# Amino acids and related metabolites in serum of SARS-CoV-2 RT-PCR-negative patients (LC-MS/MS)

Serum left over from routine tests was collected from hospital patients in Japan who tested negative for SARS-CoV-2 by RT-PCR. These patients were the controls in a study of early serum markers of COVID-19 severity. Amino acids, nucleosides and tryptophan metabolites were measured by reversed-phase liquid chromatography with targeted tandem mass spectrometry.

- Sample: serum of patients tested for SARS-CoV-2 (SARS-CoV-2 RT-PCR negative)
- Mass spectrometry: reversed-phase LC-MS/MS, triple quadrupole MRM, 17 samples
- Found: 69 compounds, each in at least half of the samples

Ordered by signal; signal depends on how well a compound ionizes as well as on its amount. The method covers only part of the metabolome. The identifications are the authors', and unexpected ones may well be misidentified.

name	found_in
Lysine	17/17
Phenylalanine	17/17
Proline	17/17
Glutamine	17/17
Valine	17/17
Histidine	17/17
Tryptophan	17/17
Arginine	17/17
Carnitine	17/17
Tyrosine	17/17
Serine	17/17
Creatine	17/17
Threonine	17/17
Leucine	17/17
Urea	17/17
Isoleucine	17/17
Choline	17/17
Creatinine	17/17
Ornithine	17/17
Asparagine	17/17
Methionine	17/17
CAR 2:0	17/17
Glycine	17/17
Hypoxanthine	17/17
SDMA	17/17
Uridine	17/17
Kynurenine	17/17
Indole-3-acetic acid	17/17
Alanine	17/17
2-Aminobutyric acid	17/17
ADMA	17/17
Carnosine	17/17
Inosine	17/17
Indoxyl sulfate	14/17
Citrulline	17/17
Cystathionine	17/17
Indole-3-propionic acid	17/17
Uracil	17/17
Dimethylglycine	17/17
Cytidine	17/17
Pantothenic acid	17/17
Guanosine	17/17
Nicotinamide	17/17
Adenosine	17/17
Serotonin	17/17
S-Adenosylhomocysteine	17/17
Argininosuccinic acid	17/17
Kynurenic acid	17/17
Spermine	17/17
Biotin	14/17
GABA	17/17
Picolinic acid	17/17
Xanthurenic acid	17/17
DOPA	17/17
Adenine	17/17
Quinaldic acid	17/17
3-Aminobutyric acid	17/17
Hippuric acid	17/17
Cysteine	17/17
5-Hydroxyindoleacetic acid	17/17
5-Hydroxytryptophan	17/17
FAD	17/17
3-Hydroxykynurenine	14/17
Thymine	15/17
Anthranilic acid	17/17
Adenylosuccinic acid	15/17
Cytosine	13/17
Thymidine	17/17
S-Adenosylmethionine	11/17

Amino acids such as lysine, phenylalanine, proline, glutamine and valine lead the list, with carnitine, creatine and creatinine also prominent. Ranks reflect ionization efficiency as well as concentration, which is why glycine and alanine, both plentiful in plasma, sit low. Tryptophan breakdown products of the kynurenine pathway are detected at much lower intensity.